## mreB (Cell shape-determining protein MreB), Escherichia coli

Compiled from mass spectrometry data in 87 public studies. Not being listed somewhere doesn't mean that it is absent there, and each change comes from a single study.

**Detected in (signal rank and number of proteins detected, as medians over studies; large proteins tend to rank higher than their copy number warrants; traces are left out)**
- cultured cells (Escherichia coli with Escherichia virus T7); no. 210 of 2700 (1 study)
- cultured cells (Escherichia coli with Escherichia phage hildybeyeler); no. 200 of 2400 (1 study)
- adhered cells; no. 170 of 1000 (1 study)
- cultured cells; no. 210 of 1600 (71 studies, middle half 180 to 280)
- cultured cells (Escherichia coli with Piromyces finnis); no. 220 of 1600 (1 study)
- biofilm; no. 260 of 2100 (2 studies, 240 to 290)
- cultured cells (Escherichia coli with Eggerthella lenta); no. 240 of 1300 (1 study)
- SNU-C5 cells (Homo sapiens with Escherichia coli); no. 4200 of 9100 (1 study)

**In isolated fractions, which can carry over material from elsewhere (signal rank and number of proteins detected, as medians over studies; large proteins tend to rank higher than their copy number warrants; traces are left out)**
- cultured cells, protein aggregates; no. 20 of 2400 (1 study)
- cultured cells, Tris/SDS-soluble fraction; no. 44 of 650 (1 study)
- cultured cells, membrane vesicles, gradient fraction 8; no. 93 of 2000 (1 study)
- cultured cells, membrane vesicles; no. 99 of 1500 (1 study)
- cultured cells, 30S ribosomal particles; no. 91 of 1000 (1 study)
- cultured cells, membrane vesicles, gradient fraction 10; no. 97 of 1100 (1 study)
- cultured cells, membrane vesicles, gradient fraction 7; no. 130 of 2000 (1 study)
- cultured cells, membranes; no. 130 of 1600 (2 studies, 94 to 170)
- cultured cells, membrane vesicles, gradient fraction 11; no. 140 of 1900 (1 study)
- cultured cells, inclusion bodies; no. 130 of 1100 (1 study)
- cultured cells, membrane vesicles, gradient fraction 6; no. 180 of 2000 (1 study)
- cultured cells, soluble fraction; no. 200 of 2100 (1 study)
- cultured cells, Tris/Triton X-100-soluble fraction; no. 130 of 820 (1 study)
- cultured cells, insoluble fraction; no. 180 of 1500 (4 studies, 91 to 220)
- cultured cells, membrane vesicles, gradient fraction 5; no. 220 of 2000 (1 study)
- cultured cells, 20S particles; no. 180 of 1100 (1 study)
- cultured cells, 50S ribosomal particles; no. 170 of 860 (1 study)
- cultured cells, membrane vesicles, gradient fraction 4; no. 260 of 2000 (1 study)
- cultured cells, soluble high molecular weight fraction; no. 260 of 1800 (1 study)
- cultured cells, 40S particles; no. 200 of 1000 (1 study)
- cultured cells, membrane vesicles, gradient fraction 3; no. 280 of 1600 (1 study)
- cultured cells, OOPS interphase; no. 250 of 1100 (1 study)

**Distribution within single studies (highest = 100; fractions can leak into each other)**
- fractions of cultured cells: membrane vesicles, gradient fraction 8 100, membrane vesicles 91, membrane vesicles, gradient fraction 10 80, membrane vesicles, gradient fraction 7 78, down to membrane vesicles, gradient fraction 3 42
- fractions of cultured cells: Tris/SDS-soluble fraction 100, Tris/Triton X-100-soluble fraction 50, Tris-soluble fraction 9

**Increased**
- Escherichia coli W3110 Δrha cells carrying a rhamnose-inducible expression vector, grown in LB | periplasmic hGH production (DsbA signal peptide) vs empty vector | 2.2-fold (n=3)
- Escherichia coli W3110 Δrha cells carrying a rhamnose-inducible expression vector, grown in LB | periplasmic hGH production (Hbp signal peptide) vs empty vector | 2.2-fold (n=3)
- Escherichia coli W3110 Δrha cells carrying a rhamnose-inducible expression vector, grown in LB | periplasmic hGH production (OmpA signal peptide) vs empty vector | 2-fold (n=3)
- Escherichia coli K-12 cells growing in LB | 45 min outgrowth vs stationary phase (0 min) | 2-fold (n=2)
- Escherichia coli K-12 cells growing in LB | 90 min outgrowth vs stationary phase (0 min) | 4.2-fold (n=2)
- Escherichia coli K-12 MG1655 cells grown in Gutnick minimal medium and nitrogen-starved for 24 h | hfq deletion vs wild type | 1.3-fold (n=3)
- Escherichia coli ATCC 25922 grown to early stationary phase in Mueller-Hinton broth | nitroxoline-resistant mutant M10 vs wild type | 2.1-fold (n=4)
- human SNU-C5 colorectal cancer cells | EPEC-0 infection (2 h) vs uninfected | 5.7-fold (n=2)
- human SNU-C5 colorectal cancer cells | EPEC-1 infection (2 h) vs uninfected | 28-fold (n=2)
- human SNU-C5 colorectal cancer cells | EPEC-2 infection (2 h) vs uninfected | 23-fold (n=2)
- human SNU-C5 colorectal cancer cells | EPEC-1 TirAA infection (2 h) vs uninfected | 36-fold (n=2)

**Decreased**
- engineered formatotrophic Escherichia coli K4 strains | evolved K4Me2 vs K4e parental strain | 1.5-fold (n=3)

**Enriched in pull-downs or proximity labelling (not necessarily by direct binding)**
- photoaffinity probe streptavidin pull-downs from Escherichia coli K-12 lysate | phosphohistidine analog probe pull-down vs methyl control probe pull-down | 4.1-fold (n=3)

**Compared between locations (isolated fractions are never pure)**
- Escherichia coli K-12 MG1655 cells grown in LB to early stationary phase | Tris/Triton X-100-soluble fraction vs Tris-soluble fraction | 7.5-fold higher (n=3)
- Escherichia coli K-12 MG1655 cells grown in LB to early stationary phase | Tris/SDS-soluble fraction vs Tris-soluble fraction | 11-fold higher (n=3)
- Escherichia coli cultured cells | outer membrane vesicles vs parent whole bacteria | 5.2-fold higher (n=3)